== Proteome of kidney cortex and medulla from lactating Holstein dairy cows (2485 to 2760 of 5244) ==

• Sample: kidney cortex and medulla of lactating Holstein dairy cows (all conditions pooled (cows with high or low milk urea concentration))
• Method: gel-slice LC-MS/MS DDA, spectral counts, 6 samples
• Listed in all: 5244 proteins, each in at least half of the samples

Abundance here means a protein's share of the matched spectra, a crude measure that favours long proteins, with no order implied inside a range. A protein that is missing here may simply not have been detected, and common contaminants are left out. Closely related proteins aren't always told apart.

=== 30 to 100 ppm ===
• A0A6B9SE37 Ig lamda chain variable region
• A0AAA9S8Q5 Ras-related protein Rap-2a-like
• A0ABI0P1R2 DIAPH1 protein
• ABCC2 Multidrug resistance-associated protein 1
• ABCF1 ATP-binding cassette sub-family F member 1
• ABRACL Costars family protein ABRACL
• ADO 2-aminoethanethiol dioxygenase
• AFAP1L2 Actin filament-associated protein 1-like 2
• AIF1L Allograft inflammatory factor 1
• AIMP2 Aminoacyl tRNA synthase complex-interacting multifunctional protein 2
• ALG5 Dolichyl-phosphate beta-glucosyltransferase
• ALPL Alkaline phosphatase, tissue-nonspecific isozyme
• ANO6 Anoctamin
• ANP32B Acidic leucine-rich nuclear phosphoprotein 32 family member B
• AP1G2 AP-1 complex subunit gamma
• AP3S2 AP-3 complex subunit sigma-2
• ARHGEF37 Rho guanine nucleotide exchange factor 37
• ARL6 ADP-ribosylation factor-like protein 6
• ARMT1 Damage-control phosphatase ARMT1
• ARRB1 Beta-arrestin-1
• ATG7 Ubiquitin-like modifier-activating enzyme ATG7
• ATP5PF ATP synthase peripheral stalk subunit F6, mitochondrial
• B2M Beta-2-microglobulin
• BAG3 BAG family molecular chaperone regulator 3
• BCAP29 B-cell receptor-associated protein 29
• BCAR3 Breast cancer anti-estrogen resistance protein 3 homolog
• BCKDK Branched-chain alpha-ketoacid dehydrogenase kinase
• BICD2 BICD cargo adaptor 2
• BROX BRO1 domain-containing protein BROX
• CARD19 Caspase recruitment domain-containing protein 19
• CASTOR1 Cytosolic arginine sensor for mTORC1 subunit 1
• CATHL1 Cathelicidin-1
• CBX3 CBX3 protein
• CCDC50 Coiled-coil domain containing 50
• CDA Cytidine deaminase
• CDH5 Cadherin-5
• CDV3 CDV3 homolog
• CHIA Acidic mammalian chitinase
• CHKB Ethanolamine kinase
• CIAO1 Probable cytosolic iron-sulfur protein assembly protein CIAO1
• CLCC1 Chloride channel CLIC-like protein 1
• CLDN2 Claudin-2
• CLIC2 Chloride intracellular channel protein 2
• CNPY4 Protein canopy homolog 4
• COG1 Conserved oligomeric Golgi complex subunit 1
• COL15A1 Collagen type XV alpha 1 chain
• COMMD10 COMM domain containing 10
• COMMD2 COMM domain containing 2
• COMMD6 COMM domain-containing protein 6
• COMMD8 COMM domain containing 8
• CPB2 Carboxypeptidase B2
• CRACD Capping protein inhibiting regulator of actin dynamics
• CSN3 Kappa-casein
• CSNK2B Casein kinase II subunit beta
• CYP27A1 Cytochrome P450 family 27 subfamily A member 1
• CYP2D43 Cytochrome P450
• CYP7B1 25/26-hydroxycholesterol 7alpha-hydroxylase
• DAG1 Dystroglycan 1
• DBN1 Drebrin
• DDRGK1 DDRGK domain-containing protein 1
• DDX5 Probable ATP-dependent RNA helicase DDX5
• DFFA DNA fragmentation factor subunit alpha
• DGUOK Deoxyguanosine kinase
• DHDH Trans-1,2-dihydrobenzene-1,2-diol dehydrogenase
• DHRSX Polyprenol dehydrogenase
• DNAJC5 DnaJ homolog subfamily C member 5
• DNAJC7 DnaJ homolog subfamily C member 7
• DOCK7 Dedicator of cytokinesis 7
• DTNB Dystrobrevin
• DUSP23 Dual specificity protein phosphatase 23
• DUSP28 Dual specificity phosphatase 28
• DYNLRB1 Dynein light chain roadblock-type 1
• ECHDC3 Enoyl-CoA hydratase domain-containing protein 3, mitochondrial
• EIF1B Eukaryotic translation initiation factor 1B
• EIF2B3 Translation initiation factor eIF2B subunit gamma
• EIF5B Eukaryotic translation initiation factor 5B
• EMC3 ER membrane protein complex subunit 3
• EMC4 ER membrane protein complex subunit 4
• EML3 Echinoderm microtubule-associated protein-like 3
• ENDOD1 ENDOD1 protein
• ERAP2 Endoplasmic reticulum aminopeptidase 2
• FAM120B Constitutive coactivator of peroxisome proliferator-activated receptor gamma
• FAM136A Protein FAM136A
• FMNL3 Formin like 3
• FUBP3 FUBP3 protein
• G3BP2 Ras GTPase-activating protein-binding protein 2
• GABARAPL2 Gamma-aminobutyric acid receptor-associated protein-like 2
• GFER Sulfhydryl oxidase
• GIPC1 GIPC PDZ domain containing family member 1
• GLA Alpha-galactosidase
• GNA14 Guanine nucleotide-binding protein subunit alpha-14
• GNB1 Guanine nucleotide-binding protein G(I)/G(S)/G(T) subunit beta-1
• GNG12 Guanine nucleotide-binding protein G(I)/G(S)/G(O) subunit gamma-12
• GNPDA2 Glucosamine-6-phosphate deaminase 2
• GOLIM4 Golgi integral membrane protein 4
• GRIPAP1 GRIP1 associated protein 1
• GSTM2 glutathione transferase
• HACD2 Very-long-chain (3R)-3-hydroxyacyl-CoA dehydratase 2
• HDDC2 5'-deoxynucleotidase HDDC2
• HDDC3 Guanosine-3',5'-bis(diphosphate) 3'-pyrophosphohydrolase MESH1
• HMGB2 High mobility group protein B2
• HNRNPUL1 Heteroous nuclear ribonucleoprotein U like 1
• HPRT1 Hypoxanthine-guanine phosphoribosyltransferase
• HSPA6 Heat shock 70 kDa protein 6
• HSPBP1 Hsp70-binding protein 1
• INPP1 Inositol polyphosphate 1-phosphatase
• ITGB2 Integrin beta-2
• ITGB5 Integrin beta-5
• ITPA Inosine triphosphate pyrophosphatase
• KLHDC7A Kelch domain containing 7A
• KPNA6 Importin subunit alpha-7
• LCN2 Lipocalin 2
• LGALS3BP Galectin-3-binding protein
• LGALS9 Galectin-9
• LIMS1 LIM and senescent cell antigen-like-containing domain protein 1
• LIPA Lipase
• LMF2 Lipase maturation factor 2
• LOC100296421 UDP-glucuronosyltransferase
• LOC100300896 Sulfotransferase
• LOC506828 Pregnancy zone protein
• LOC530653 Bile acid-CoA:amino acid N-acyltransferase
• LOC781224 Histone H3
• LSM4 U6 snRNA-associated Sm-like protein LSm4
• LYRM4 LYR motif-containing protein 4
• MAGOHB Protein mago nashi homolog 2
• MANF Mesencephalic astrocyte-derived neurotrophic factor
• MAP2K6 Dual specificity mitogen-activated protein kinase kinase 6
• MARCHF5 E3 ubiquitin-protein ligase MARCHF5
• METAP2 Methionine aminopeptidase 2
• MMRN2 Multimerin-2
• MOB1A MOB1, Mps One Binder kinase activator-like 1B (Yeast)
• MRPL1 Large ribosomal subunit protein uL1m
• MRPL2 Large ribosomal subunit protein uL2m
• MRPL28 Large ribosomal subunit protein bL28m
• MRPL3 Large ribosomal subunit protein uL3m
• MRPL4 Large ribosomal subunit protein uL4m
• MRPL41 MRPL41 protein
• MRPL58 Large ribosomal subunit protein mL62
• MRPS18B Small ribosomal subunit protein mS40
• MRPS30 Large ribosomal subunit protein mL65
• MRPS35 Small ribosomal subunit protein mS35
• MSRB2 Peptide-methionine (R)-S-oxide reductase
• MT-ND2 NADH-ubiquinone oxidoreductase chain 2
• MTPAP Mitochondrial poly(A) polymerase
• NAA25 N-alpha-acetyltransferase 25, NatB auxiliary subunit
• NAA50 N-alpha-acetyltransferase 50
• NASP Nuclear autoantigenic sperm protein
• NDUFAF6 NADH dehydrogenase (ubiquinone) complex I, assembly factor 6
• NRAS small monomeric GTPase
• NRBP1 Nuclear receptor-binding protein
• NUDCD3 NudC domain-containing protein 3
• NUP107 Nuclear pore complex protein
• NUP160 Nucleoporin 160
• OSBPL10 Oxysterol-binding protein
• PAAF1 Proteasomal ATPase-associated factor 1
• PAFAH1B2P68402 Platelet-activating factor acetylhydrolase IB subunit alpha2
• PALM Paralemmin-1
• PARS2 Probable proline--tRNA ligase, mitochondrial
• PDF Peptide deformylase
• PDGFRB Platelet-derived growth factor receptor beta
• PDP1 [Pyruvate dehydrogenase [acetyl-transferring]]-phosphatase 1, mitochondrial
• PEX11G Peroxisomal biosis factor 11 gamma
• PEX14 Peroxisomal membrane protein PEX14
• PEX16 Peroxisomal membrane protein PEX16
• PEX5 Peroxisomal targeting signal 1 receptor
• PFDN1 Prefoldin subunit 1
• PGLYRP1 Peptidoglycan recognition protein 1
• PHACTR4 Phosphatase and actin regulator 4
• PI4K2A Phosphatidylinositol 4-kinase type 2
• PITPNM1 Phosphatidylinositol transfer protein membrane associated 1
• POLR2A DNA-directed RNA polymerase II subunit RPB1
• POLR2B DNA-directed RNA polymerase II subunit RPB2
• PPAT Amidophosphoribosyltransferase
• PPIH Peptidyl-prolyl cis-trans isomerase H
• PPP2R5E Serine/threonine-protein phosphatase 2A 56 kDa regulatory subunit epsilon isoform
• PRORSD1 Prolyl-tRNA synthetase associated domain-containing protein 1
• PTPRC Receptor-type tyrosine-protein phosphatase C
• PUDP Pseudouridine 5'-phosphatase
• Q29437 Primary amine oxidase, liver isozyme
• Q2KIX7 Protein HP-25 homolog 1
• RAB24 Ras-related protein Rab-24
• RAB8B Ras-related protein Rab-8B
• RABGGTB Geranylgeranyl transferase type-2 subunit beta
• RAP1GDS1 Rap1 GTPase-GDP dissociation stimulator 1
• RBBP9 Serine hydrolase RBBP9
• RBM12 RNA-binding protein 12
• RBM3 RNA binding motif protein 3
• RBPMS RNA binding protein, mRNA processing factor
• RCN1 Reticulocalbin-1
• RDH13 Retinol dehydrogenase 13
• RHCG Ammonium transporter Rh type C
• RHOB Rho-related GTP-binding protein RhoB
• RNASE4 Ribonuclease 4
• RNF114 E3 ubiquitin-protein ligase RNF114
• RNF20 E3 ubiquitin-protein ligase BRE1A
• RPA2 Replication protein A 32 kDa subunit
• RPA3 Replication protein A 14 kDa subunit
• RPL22 Large ribosomal subunit protein eL22
• RPL29 Large ribosomal subunit protein eL29
• RRAGA Ras-related GTP-binding protein A
• RUFY1 RUN and FYVE domain-containing protein 1
• S100A11 Protein S100
• SAMHD1 Deoxynucleoside triphosphate triphosphohydrolase SAMHD1
• SEC11A Signal peptidase complex catalytic subunit SEC11A
• SEC24D SEC24 homolog D, COPII coat complex component
• SEC62 Translocation protein SEC62
• SELENOO Selenoprotein O
• SEPTIN10 Septin-10
• SH3GL2 SH3 domain containing GRB2 like 2, endophilin A1
• SLC17A3 Solute carrier family 17 member 3
• SLC25A17 Peroxisomal membrane protein PMP34
• SLC25A46 Mitochondrial outer membrane protein SLC25A46
• SLC28A2 Sodium/nucleoside cotransporter
• SLC5A9 Sodium/mannose cotransporter SLC5A10
• SLC7A7 Solute carrier family 7 member 7
• SLC9A3 Sodium/hydrogen exchanger
• SNF8 Vacuolar-sorting protein SNF8
• SNRPD1 Small nuclear ribonucleoprotein Sm D1
• SNTB1 Syntrophin beta 1
• SPCS3 Signal peptidase complex subunit 3
• STAM Signal transducing adaptor molecule
• STAU1 Double-stranded RNA-binding protein Staufen homolog 1
• STK3 Serine/threonine-protein kinase 3
• STRN3 Striatin-3
• STX12 Syntaxin-12
• STXBP6 Syntaxin-binding protein 6
• SUB1 Activated RNA polymerase II transcriptional coactivator p15
• SUMF2 Inactive C-alpha-formylglycine-generating enzyme 2
• SUPV3L1 ATP-dependent RNA helicase SUPV3L1, mitochondrial
• SYNGR1 Synaptogyrin
• SYNJ2BP Synaptojanin-2-binding protein
• TAMM41 Phosphatidate cytidylyltransferase, mitochondrial
• TAPBP TAP binding protein
• TATDN1 Deoxyribonuclease TATDN1
• TBC1D4 TBC1 domain family member 4
• TBCC Tubulin-specific chaperone C
• TBCE Tubulin-specific chaperone E
• TCN2 Transcobalamin-2
• TES Testin
• TEX2 Testis expressed 2
• TEX264 Testis expressed 264
• THUMPD3 tRNA (guanine(6)-N(2))-methyltransferase THUMP3
• TIMM17B Mitochondrial import inner membrane translocase subunit Tim17-B
• TM9SF3 Transmembrane 9 superfamily member
• TM9SF4 Transmembrane 9 superfamily member 4
• TMEM177 Transmembrane protein 177
• TMEM205 Transmembrane protein 205
• TMEM30A Cell cycle control protein 50A
• TMEM53 Transmembrane protein 53
• TMX1 Thioredoxin-related transmembrane protein 1
• TMX2 Thioredoxin-related transmembrane protein 2
• TOM1L1 Target of myb1 like 1 membrane trafficking protein
• TOR1A Torsin-1A
• TRAPPC1 Trafficking protein particle complex subunit 1
• TRAPPC6B Trafficking protein particle complex subunit 6B
• TRPV4 Transient receptor potential cation channel subfamily V member 4
• TTC39C Tetratricopeptide repeat domain 39C
• TUBG2 Tubulin gamma-2 chain
• TWF2 Twinfilin actin binding protein 2
• UBE2Z Ubiquitin-conjugating enzyme E2 Z
• UBL4A Ubiquitin-like protein 4A
• UCKL1 Uridine-cytidine kinase
• UPP1 Uridine phosphorylase
• UQCC1 Ubiquinol-cytochrome c reductase complex assembly factor 1
• USE1 Vesicle transport protein USE1
• USP10 Ubiquitin carboxyl-terminal hydrolase 10
• VIPAS39 Spermatogenesis-defective protein 39 homolog
• VPS4A vesicle-fusing ATPase
• VPS8 Vacuolar protein sorting-associated protein 8 homolog
• WASL Actin nucleation-promoting factor WASL
• XPO4 Exportin-4
• XPOT Exportin-T
• XRCC5 X-ray repair cross-complementing protein 5
• YME1L1 ATP-dependent zinc metalloprotease YME1L1
• ZBTB8OS Protein archease
• ZC3H15 Zinc finger CCCH domain-containing protein 15